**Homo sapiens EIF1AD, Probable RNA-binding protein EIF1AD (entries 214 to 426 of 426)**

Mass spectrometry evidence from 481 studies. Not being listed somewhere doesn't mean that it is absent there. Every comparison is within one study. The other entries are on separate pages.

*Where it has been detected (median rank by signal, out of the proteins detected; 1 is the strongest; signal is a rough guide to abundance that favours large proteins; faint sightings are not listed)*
- U-87 MG cells; #4100 of 7900 (2 studies, 4100 to 4200)
- kidney endothelial cells; #4300 of 8500 (1 study)
- KM12SM cells; #3800 of 6700 (1 study)
- SET-2 cells; #3600 of 5900 (1 study)
- mammary xenograft tumor (Homo sapiens with Mus musculus); #4200 of 8100 (1 study)
- OCI-AML5 cells; #3600 of 5900 (1 study)
- H9 embryonic stem cells; #3200 of 4600 (1 study)
- lentoid bodies; #4400 of 8700 (1 study)
- RKO cells; #4100 of 7300 (3 studies, 3200 to 4400)
- BT-549 cells; #3700 of 5900 (2 studies, 2900 to 4400)
- cervical squamous cell carcinoma cells; #3800 of 6300 (1 study)
- U1 cells (Homo sapiens with Human immunodeficiency virus 1); #3800 of 6400 (1 study)
- HPAF-II cells; #3400 of 4900 (1 study)
- OE33 cells; #3500 of 5500 (1 study)
- endothelial colony forming cells; #4400 of 8300 (1 study)
- osteosarcoma cells; #4000 of 7100 (1 study)
- colon; #3300 of 4800 (1 study)
- pelvis bone marrow; #3600 of 5500 (1 study)
- RS4;11 cells; #3700 of 5800 (1 study)
- cardiac organoids; #3900 of 6600 (1 study)
- gastric cancer cell lines; #4200 of 7500 (1 study)
- EOL-1 cells; #3700 of 5900 (1 study)
- SK-MEL-2 cells; #3900 of 6600 (1 study)
- A549 cells (Homo sapiens with Influenza B virus); #3600 of 5300 (1 study)
- cultured breast cell line; #4100 of 6900 (1 study)
- Huh7 cells; #4600 of 9000 (4 studies, 2300 to 6800)
- lung adenocarcinoma cells; #4100 of 7100 (2 studies, 3000 to 5300)
- dermal microvascular endothelial cells; #4000 of 6700 (2 studies)
- T24 cells; #4300 of 7700 (2 studies, 3500 to 5100)
- SNU-423 cells; #4000 of 6600 (1 study)
- IMR-90 cells; #4300 of 7500 (1 study)
- prostate cancer organoids; #4200 of 7100 (1 study)
- OV231 cells; #4200 of 7200 (1 study)
- Caco-2 cells (Homo sapiens with Severe acute respiratory syndrome coronavirus 2); #3600 of 5200 (3 studies, 2600 to 4400)
- BT-474 cells; #3800 of 5800 (4 studies, 3200 to 4100)
- mesenchymal stem cells; #4300 of 7500 (1 study)
- fibroblasts (Homo sapiens with human cytomegalovirus); #4000 of 6600 (1 study)
- glioblastoma cells; #4600 of 8700 (2 studies, 4500 to 4800)
- TEX cells; #4100 of 6800 (1 study)
- HFFF-TERT fibroblasts (Homo sapiens with Human betaherpesvirus 5); #4400 of 7800 (1 study)
- Calu-3 cells; #4300 of 7400 (2 studies, 3500 to 5100)
- TT cells; #4500 of 8100 (1 study)
- pericytes (Homo sapiens with Human immunodeficiency virus 1 with Severe acute respiratory syndrome coronavirus 2); #4100 of 6500 (1 study)
- KBM-7 cells; #4400 of 7500 (1 study)
- NCI-H2030 cells; #4000 of 6200 (1 study)
- NCI-H292 cells; #3900 of 6000 (1 study)
- iPSC-derived microglia; #4100 of 6500 (1 study)
- Caco-2 cells; #4200 of 6800 (3 studies, 2100 to 4500)
- urothelial cells (Homo sapiens with BK polyomavirus); #4400 of 7500 (1 study)
- HMC3 cells; #4600 of 8200 (1 study)
- pericytes (Homo sapiens with Severe acute respiratory syndrome coronavirus 2); #4100 of 6500 (1 study)
- HFFF2 cells (Homo sapiens with Human betaherpesvirus 5); #4200 of 6800 (1 study)
- blood outgrowth endothelial cells; #4600 of 8300 (1 study)
- aortic endothelial cells; #4700 of 8600 (1 study)
- T-REx-293 cells; #4300 of 7100 (2 studies, 3600 to 5000)
- SIG-M5 cells; #3900 of 5800 (1 study)
- foreskin fibroblasts; #4800 of 9000 (1 study)
- cardiac endothelial cells; #4700 of 8400 (1 study)
- lung endothelial cells; #4700 of 8500 (1 study)
- CD34+ hematopoietic stem/progenitor cells; #4300 of 7000 (1 study)
- U251 cells; #4200 of 6600 (2 studies, 3700 to 4800)
- PSN1 cells; #4900 of 8900 (1 study)
- bone marrow mesenchymal stem cells; #4300 of 7100 (1 study)
- liver endothelial cells; #4800 of 8400 (1 study)
- HEL92.1.7 cells; #4000 of 5800 (1 study)
- fibroblasts; #4100 of 6200 (2 studies, 2900 to 5300)
- urothelial cells; #4500 of 7500 (1 study)
- head and neck squamous cell carcinoma tumor; #5000 of 9200 (1 study)
- HCCLM3 cells; #4000 of 5800 (1 study)
- OCI-AML2 cells; #4100 of 6100 (1 study)
- OVCAR-8 cells; #4100 of 6000 (1 study)
- LS174T cells; #4100 of 6000 (1 study)
- K029A cells; #4200 of 6300 (1 study)
- induced neurons; #4700 of 7600 (3 studies, 2500 to 5200)
- mesangial cells; #4400 of 6800 (1 study)
- LS180 cells; #5600 of 11000 (1 study)
- HEK293 Flp-In cells; #4900 of 8400 (1 study)
- CD8+ CAR-T cells; #4300 of 6400 (1 study)
- trophectoderm-like cells; #5000 of 8600 (1 study)
- iPSC-derived neurons; #4800 of 8100 (3 studies, 1600 to 5100)
- Hep3B2.1-7 cells; #4400 of 6600 (1 study)
- WM239A cells; #4600 of 7200 (1 study)
- iPSC-derived retinal pigment epithelium; #4800 of 7600 (1 study)
- A549-hACE2 cells (Homo sapiens with Severe acute respiratory syndrome coronavirus 2); #4500 of 6700 (1 study)
- colorectal cancer organoids; #4400 of 6400 (1 study)
- ovarian tumor; #5000 of 8100 (2 studies, 4600 to 5300)
- iPSC-derived neuronal cells; #4900 of 7600 (1 study)
- JJN-3 cells; #5100 of 8400 (1 study)
- Calu-3 cells (Homo sapiens with Severe acute respiratory syndrome coronavirus 2); #4800 of 7400 (3 studies, 3500 to 4900)
- transplanted colon organoids; #4600 of 6700 (1 study)
- LNCaP cells; #4900 of 7700 (2 studies, 4200 to 5700)
- A549-hACE2 cells; #4600 of 6700 (1 study)
- pericytes; #4500 of 6500 (1 study)
- lung; #5600 of 9800 (2 studies, 5200 to 6000)
- HUVEC; #5200 of 8500 (3 studies, 3800 to 5800)
- LNCaP AI cells; #4700 of 6700 (1 study)
- 293T cells (Homo sapiens with Severe acute respiratory syndrome coronavirus 2); #5000 of 7600 (1 study)
- BE(2)-C cells; #5000 of 7400 (1 study)
- osteoblasts; #4900 of 7100 (1 study)
- MAST109 cells; #5400 of 8700 (1 study)
- iPSC-derived macrophages; #5000 of 7200 (2 studies, 3500 to 6400)
- 293T cells; #5100 of 7600 (1 study)
- HMy2.C1R cells; #5200 of 7700 (1 study)
- NALM-6 cells; #5300 of 8100 (1 study)
- Mast97 cells; #5600 of 8700 (1 study)
- KYSE-270 cells; #5500 of 8300 (1 study)
- kidney tubular epithelial cells; #5900 of 9200 (1 study)
- ARPE-19 cells; #5600 of 8300 (1 study)
- KCNR cells; #5800 of 8700 (1 study)
- medulloblastoma; #5700 of 8200 (1 study)
- medulloblastoma tumor; #5700 of 8300 (1 study)
- NCI-H929 cells; #5900 of 8500 (1 study)
- SK-MEL-28 cells; #6600 of 11000 (1 study)
- NCI-H660 cells; #6200 of 9500 (1 study)

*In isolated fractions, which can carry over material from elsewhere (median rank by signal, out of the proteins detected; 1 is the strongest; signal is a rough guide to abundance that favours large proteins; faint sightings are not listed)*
- SW480 cells, culture medium; #780 of 5100 (1 study)

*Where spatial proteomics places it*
- cytosol (UniProt gives nucleus); U2OS cells, HEK293 cells, SGBS preadipocytes, iNeurons, A549 cells

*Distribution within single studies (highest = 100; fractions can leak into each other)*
- haematopoietic and lymphoid cancer cell lines 100, bone cancer cell lines 45, stomach cancer cell lines 45, breast cancer cell lines 44, down to biliary tract cancer cell lines 19
- KG-1 cells 100, KG-1a cells 79, SKM-1 cells 53, Mono-Mac-6 cells 47, down to MOLM-13 cells 10
- SK-MEL-3 cells 100, A375 cells 71, G-361 cells 54, SK-MEL-1 cells 44, down to RPMI-7951 cells 36
- COR-L24 cells 100, TT cells 61, KYSE-270 cells 28, SU.86.86 cells 24
- PH5CH hepatocytes 100, HLE cells 69, HuH-1 cells 65, Hep3B cells 56, down to PLC/PRF/5 cells 18
- LPS141 cells 100, K562 cells 97, Jurkat cells 62, SK-MEL-147 cells 57, down to SK-MEL-2 cells 34
- SW1990 cells 100, HPAC cells 96, AsPC-1 cells 91, PANC-1 cells 68, down to Panc 10.05 cells 23
- PH5CH cells 100, PH5CM-LTb1 cells 85, PH5CH-LTm cells 82, HLE cells 70, down to PLC/PRF/5 cells 18
- fractions of neural stem cells: cytosol 100, whole 100, nucleus 35
- fractions of MDA-MB-231 cells: large extracellular vesicles 100, small extracellular vesicles 36, motile vesicles 12, blebbisomes 11

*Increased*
- PeS-9 (4 µM, 48 h) vs DMSO vehicle — human 22Rv1 prostate cancer cells — quantified only in PeS-9 48 h (n=3)
- NS1 G184R vs NS1 G184 virus (S103/I106 background) — human A549 cells — 1.8x (n=6)
- NS1 G184R vs NS1 G184 virus (F103/M106 background) — human A549 cells — 2.3x (n=6)
- NS1 G184R vs NS1 G184 virus (dsRNA-binding mutant, F103/M106 background) — human A549 cells — 2.1x (n=6)
- covalent PIN1 inhibitor CL41 vs DMSO — cultured human cells — 1.5x (n=2)
- 5 µM FRB44 vs untreated — patient-derived GNS166 glioma stem cells cultured as adherent neural stem cell cultures — 1.7x (n=4)
- 5 µM FRB56 vs untreated — patient-derived GNS166 glioma stem cells cultured as adherent neural stem cell cultures — 2.2x (n=4)
- hypoxia (1% O2, 1 week) vs normoxia (21% O2) — human HEK293 wild-type cells — 1.7x (n=3)
- MLN4924 (2 µM, 24 h) vs DMSO — human HEK293T cells — 3.3x (n=3)
- 0.2 mM CoCl2 (24 h) vs untreated — human HEK293T cells — 1.5x (n=3)
- HNF4A DNA-binding domain deletion vs wild type, at day 16 — immature hepatocytes (day 16 of differentiation) derived from human embryonic stem cells — 1.7x (n=4)
- MVA infection with cytosine arabinoside (18 h) vs mock-infected — human HFFF-TERT telomerase-immortalised foreskin fibroblasts — 1.4x (n=2)
- elesclomol with CuCl2 vs vehicle (DMSO) — human HT-1080 fibrosarcoma cells — 2.8x (n=3)
- NCGC-6782 (1 µM, 24 h) vs DMSO — human HT-1080 cells — 1.7x (n=4)
- iPSC 201B7 vs parental dermal fibroblasts — human induced pluripotent stem cells 201B7 vs human dermal fibroblasts HDF1388 in culture — 1.8x (n=3)
- chronic BRAF-inhibitor resistant vs parental, both DMSO-treated — human K029A melanoma cells — 1.4x (n=3)
- pitavastatin plus GGPP vs pitavastatin alone, in BRAF-inhibitor resistant cells — human K029A melanoma cells — 1.4x (n=3)
- FGF2 (24 h) vs control — human MCF-7 breast cancer cells — 3.3x (n=3)
- FGF4 (24 h) vs control — human MCF-7 breast cancer cells — 2.4x (n=3)
- TR-57 (150 nM, 48 h) vs DMSO vehicle — human MDA-MB-231 triple-negative breast cancer cells — 1.6x (n=11)
- formalin-fixed paraffin-embedded vs fresh frozen preservation — WHO grade I meningioma tumour tissue from patients — 1.7x (n=8)
- TGF-beta (24 h) vs unstimulated — human NCI-H1975 lung carcinoma cells — 1.9x (n=3)
- doxycycline-induced CDS2 knockout vs DMSO vehicle — human OMM2.5 uveal melanoma cells expressing Cas9 with a doxycycline-inducible CDS2 sgRNA — 1.7x (n=3)
- 12 h after enzymatic dissociation vs undissociated monolayer — human induced pluripotent stem cell-derived retinal pigment epithelium monolayers — 1.9x (n=3)
- 48 h after enzymatic dissociation vs undissociated monolayer — human induced pluripotent stem cell-derived retinal pigment epithelium monolayers — 1.4x (n=3)
- 10-fold excess cysteine vs complete medium (24 h) — human SKBR3 cells — 1.6x (n=3)
- temozolomide for 6 days vs untreated — human U251 glioblastoma cells under continuous temozolomide treatment — 2.3x (n=5)
- 100 mM ethanol for 48 h vs untreated — human VL-17A cells (HepG2 derivative overexpressing alcohol dehydrogenase and CYP2E1) — 1.6x (n=5)

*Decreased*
- 6 Gy irradiation (48 h) vs untreated, in PBRM1 knockout cells — human 1BR3-hTERT immortalized fibroblasts — 1.8x (n=2)
- actinomycin D + nutlin-3a vs untreated — human A549 lung carcinoma cells (lysate) — 1.8x (n=3)
- cortical organoids (IDMA medium) vs undifferentiated iPSCs — 10-week cortical organoids differentiated from human induced pluripotent stem cells vs human induced pluripotent stem cells (UCLiOO017-A-1 line) — 3.1x (n=3)
- cortical organoids (BrainPhys medium) vs undifferentiated iPSCs — 10-week cortical organoids differentiated from human induced pluripotent stem cells vs human induced pluripotent stem cells (UCLiOO017-A-1 line) — 2.8x (n=3)
- embryoid body differentiation vs undifferentiated stem cells — embryoid bodies differentiated from human H9 embryonic stem cells vs human H9 embryonic stem cells — 1.4x (n=3)
- miR-940 overexpression vs control pre-miR transfection — human HT-1080 fibrosarcoma cells — 3.7x (n=4)
- induced hepatocytes vs iPSCs, both control — induced hepatocytes differentiated from human iPSCs in culture vs human induced pluripotent stem cells — 2x (n=5)
- Ngn2-induced neurons (18 days) vs hiPSCs — human hiPSC-derived Ngn2-induced neurons vs human hiPSCs — 3.4x (n=2)
- day 2 vs day 0 of neuronal differentiation — H9 human embryonic stem cells differentiating into induced neurons by NGN2 induction — 1.5x (n=2)
- day 4 vs day 0 of neuronal differentiation — H9 human embryonic stem cells differentiating into induced neurons by NGN2 induction — 2.1x (n=2)
- day 6 vs day 0 of neuronal differentiation — H9 human embryonic stem cells differentiating into induced neurons by NGN2 induction — 1.8x (n=2)
- day 8 vs day 0 of neuronal differentiation — H9 human embryonic stem cells differentiating into induced neurons by NGN2 induction — 1.6x (n=2); this study has 2 more such comparisons
- day 14 of neuronal induction vs undifferentiated iPSCs — human iPSC-derived cells carrying doxycycline-inducible NGN2, cultured feeder-free — 1.6x (n=3)
- day 60 vs day 5 of maturation, wild type — human iPSC-derived cardiomyocytes — quantified only in WT day 5 (n=3)
- day 17 of differentiation vs day 0 — human induced pluripotent stem cells differentiated into keratinocytes in culture — 1.6x (n=5)
- day 3 of neuronal differentiation vs undifferentiated iPSCs — human KOLF2.1J iPSCs differentiated into neurons in culture — 1.7x (n=5)
- day 7 of neuronal differentiation vs undifferentiated iPSCs — human KOLF2.1J iPSCs differentiated into neurons in culture — 3.2x (n=5)
- day 10 of neuronal differentiation vs undifferentiated iPSCs — human KOLF2.1J iPSCs differentiated into neurons in culture — 2.6x (n=5)
- day 14 of neuronal differentiation vs undifferentiated iPSCs — human KOLF2.1J iPSCs differentiated into neurons in culture — 1.9x (n=5); this study has 2 more such comparisons
- day 5 vs day 0 of doxycycline-induced NGN3 differentiation — human NGN3-inducible iPSC-derived neurons (NGN3m line) differentiated in culture — 2.2x (n=3)
- day 5 vs day 3 of doxycycline-induced NGN3 differentiation — human NGN3-inducible iPSC-derived neurons (NGN3m line) differentiated in culture — 1.9x (n=3)
- day 7 of differentiation vs day 0 iPSCs — human Ff-I01 iPSCs differentiated into hepatocyte-like cells in 2D culture — 1.6x (n=3)
- day 9 of differentiation vs day 0 iPSCs — human Ff-I01 iPSCs differentiated into hepatocyte-like cells in 2D culture — 2.8x (n=3)
- day 11 of differentiation vs day 0 iPSCs — human Ff-I01 iPSCs differentiated into hepatocyte-like cells in 2D culture — 3.9x (n=3)
- day 13 of differentiation vs day 0 iPSCs — human Ff-I01 iPSCs differentiated into hepatocyte-like cells in 2D culture — 4.5x (n=3); this study has 2 more such comparisons
- apical-out suspension culture vs Matrigel culture, both in differentiation medium for 6 days — human jejunal enteroids derived from adult stem cells — 2.2x (n=4)
- pitavastatin (24 h) vs DMSO, in BRAF-inhibitor resistant cells — human K029A melanoma cells — 1.3x (n=3)
- differentiation day 1 (24 h) vs proliferating myoblasts (day -1) — immortalized human KM155C25 skeletal muscle satellite cells — 1.5x (n=3)
- differentiation day 2 (48 h) vs proliferating myoblasts (day -1) — immortalized human KM155C25 skeletal muscle satellite cells — 1.4x (n=3)
- differentiation day 3 (72 h) vs proliferating myoblasts (day -1) — immortalized human KM155C25 skeletal muscle satellite cells — 1.3x (n=3)
- differentiation day 4 (96 h) vs proliferating myoblasts (day -1) — immortalized human KM155C25 skeletal muscle satellite cells — 1.3x (n=3)
- LNCaP prostate cancer cells vs benign RWPE-1 cells, both in MEM — human LNCaP prostate cancer cells vs human RWPE-1 benign prostate epithelial cells — 1.6x (n=3)
- compound T (48 h) vs DMSO — human LNCaP cells — 1.7x (n=3)
- day 15 of differentiation vs day 0, wild type — human LUHMES cells differentiated towards neurons in culture — 1.7x (n=3)
- STARD7 shRNA knockdown vs control shRNA — human MCF7 breast cancer cells — 2x (n=3)
- palbociclib (7 days) vs DMSO, in serum-containing medium — human MDA-MB-231 breast cancer cells — 1.4x (n=2)
- ALKAL2 with lorlatinib vs ALKAL2 alone, 24 h — human NB1 neuroblastoma cells — 1.3x (n=2)
- 5 uM brequinar (24 h) vs DMSO — human PaTu-8902 pancreatic cancer cells — 1.4x (n=3)
- 500 nM brequinar (7 days) vs DMSO — human PaTu-8902 pancreatic cancer cells — 1.8x (n=3)
- day 3 vs day 0 of neuronal induction, 2D culture — human ReNcell neural stem cells differentiated into neurons — 1.7x (n=2)
- day 8 vs day 0 of neuronal induction, 2D culture — human ReNcell neural stem cells differentiated into neurons — 1.9x (n=2)
- day 18 vs day 0 of neuronal induction, 2D culture — human ReNcell neural stem cells differentiated into neurons — 2.2x (n=2)
- day 3 vs day 0 of neuronal induction, 3D culture — human ReNcell neural stem cells differentiated into neurons — 1.5x (n=2); this study has 2 more such comparisons
- MVA infection (12 h) vs mock-infected (12 h) — PMA-differentiated human THP-1 macrophages — 1.4x (n=2)
- MVA infection with cytosine arabinoside (12 h) vs mock-infected (12 h) — PMA-differentiated human THP-1 macrophages — 1.4x (n=2)
- heat-inactivated MVA (12 h) vs mock-infected (12 h) — PMA-differentiated human THP-1 macrophages — 1.4x (n=2)
- 2% DMSO vs N2B27 medium without DMSO — human naive pluripotent stem cells differentiated in 2D culture toward trophectoderm — 1.9x
- TA shRNA knockdown vs wild type (10 days) — human WaGa Merkel cell carcinoma cells — 1.8x (n=3)

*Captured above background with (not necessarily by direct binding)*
- TTC33-EGFP pull-down vs non-tagged control — anti-GFP pull-downs from human HEK293-derived cells — quantified only in TTC33-EGFP (n=3)
- hydroxylamine-treated (S-palmitoylated protein enrichment) vs no hydroxylamine control — acyl-biotin exchange streptavidin pull-downs from human HEK293 cells — quantified only in hydroxylamine (n=4)

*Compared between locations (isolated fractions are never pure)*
- nucleus vs cytosol, resting cells — Homo sapiens CD4+ T cells — 1.8x lower (n=3)
- membrane/organelle fraction vs cytosol, resting cells — Homo sapiens CD4+ T cells — 2.8x lower (n=3)
- foreskin fibroblasts vs H9 embryonic stem cells — Homo sapiens — 1.3x lower (n=3)
- HCT116 vs HCT15 cells, both with BSA vehicle — Homo sapiens — 1.7x higher (n=6)
- HepG2 cells vs PH5CH hepatocytes — Homo sapiens — 2.3x lower (n=3)
- nucleus vs whole cell input — human neural stem cells — 2.5x lower (n=4)
- nucleus vs cytosol — human neural stem cells — 2.8x lower (n=4)

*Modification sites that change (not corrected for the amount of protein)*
- S155 and/or S159 phosphorylation (Q8N9N8): 10 µM ALGERNON (72 h) vs untreated — human U251 glioblastoma cells — 1.5x higher (n=4)
- S55 phosphorylation (Q8N9N8): 30 min anti-IgM stimulation vs unstimulated, both with DMSO solvent — human BL-2 Burkitt lymphoma cells — 1.9x higher (n=2)